== Flavobacterium johnsoniae Uncharacterized protein (Fjoh_3442) ==

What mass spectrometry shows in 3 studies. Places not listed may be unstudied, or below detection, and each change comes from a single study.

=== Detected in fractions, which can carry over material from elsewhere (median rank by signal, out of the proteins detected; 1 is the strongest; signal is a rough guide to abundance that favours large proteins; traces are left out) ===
- cultured cells, outer membrane  #13 of 1800 (1 study)
- cultured cells, membranes  #60 of 1700 (2 studies, 16 to 100)
- cultured cells, soluble fraction  #110 of 2400 (1 study)
- cultured cells, culture medium  #330 of 1200 (1 study)

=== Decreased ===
- BamA depletion (aTC removed 6 h) vs BamA induced (with aTC) — membranes of Flavobacterium johnsoniae UW101 bamA depletion strain grown in CYE medium — 5.2x (n=3)